Title: Dynamin-like 120 kDa protein, mitochondrial (E5KLM1) in Homo sapiens

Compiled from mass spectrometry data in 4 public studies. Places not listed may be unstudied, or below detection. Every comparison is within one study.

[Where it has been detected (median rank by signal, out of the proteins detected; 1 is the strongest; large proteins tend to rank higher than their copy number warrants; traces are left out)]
- coronary artery smooth muscle cells — #1300 of 3600 (2 studies, 1100 to 1500)
- breast — #2100 of 7300 (1 study)
- gingival fibroblasts (Homo sapiens with Human alphaherpesvirus 1) — #2000 of 5200 (1 study)